# VAMP8, Vesicle-associated membrane protein 8, Bos taurus [Q3T0Y8]

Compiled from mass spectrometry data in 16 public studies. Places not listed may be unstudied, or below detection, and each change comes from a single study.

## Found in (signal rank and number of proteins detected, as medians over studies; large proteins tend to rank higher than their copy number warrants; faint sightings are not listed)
- myoblasts: no. 390 of 4800 (1 study)
- milk somatic cells: no. 370 of 1500 (1 study)
- soft palate epithelial cells (Bos taurus with Foot-and-mouth disease virus): no. 570 of 2400 (1 study)
- blastocyst: no. 570 of 2300 (1 study)
- granulosa cells: no. 940 of 4100 (1 study)
- kidney: no. 1300 of 5200 (1 study)
- anterior pituitary: no. 1200 of 3800 (1 study)
- endometrial epithelial cells: no. 1100 of 1700 (1 study)
- peripheral blood lymphocytes: no. 1300 of 1900 (1 study)
- MDBK cells (Bos taurus with Caprine alphaherpesvirus 1): no. 1700 of 3100 (1 study)
- MDBK cells: no. 1800 of 3100 (1 study)
- testis: no. 2100 of 4400 (1 study)
- rumen epithelium: no. 1900 of 3000 (1 study)
- arcuate nucleus: no. 2900 of 4300 (1 study)

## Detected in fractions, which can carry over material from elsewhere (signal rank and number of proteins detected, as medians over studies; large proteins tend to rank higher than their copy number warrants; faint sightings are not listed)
- milk, extracellular vesicles: no. 140 of 500 (1 study)
- uterine fluid, extracellular vesicles: no. 630 of 2100 (1 study)

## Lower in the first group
- extracellular vesicles from seminal plasma of Holstein bulls; low vs high sperm freezability: 2.7-fold (n=6)